**TG 59:7**

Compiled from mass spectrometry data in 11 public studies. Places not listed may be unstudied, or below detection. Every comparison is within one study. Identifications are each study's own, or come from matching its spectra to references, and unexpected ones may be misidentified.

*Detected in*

liver (Mus musculus); 4 studies
blood plasma (Homo sapiens); 2 studies
aortic valve (Homo sapiens); 1 study
Hep3B cells (Homo sapiens); 1 study
epididymal adipose tissue (Mus musculus); 1 study
skeletal muscle (Mus musculus); 1 study
inguinal adipose tissue (Mus musculus); 1 study
perigonadal adipose tissue (Mus musculus); 1 study

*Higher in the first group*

tricuspid aortic valve tissue from female patients with fibro-calcific aortic valve disease | fibrotic vs mildly diseased section | 7-fold (n=6)
tricuspid aortic valve tissue from female patients with fibro-calcific aortic valve disease | calcific vs mildly diseased section | 7-fold (n=6)
human Hep3B cells expressing wild-type PNPLA3 | oleic acid (24 h) vs basal medium, in wild-type PNPLA3 cells | 2.2-fold (n=12)

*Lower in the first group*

plasma of female mice with experimental autoimmune encephalomyelitis | lauric acid-rich diet vs normal chow, both with vehicle | 2.9-fold (n=9)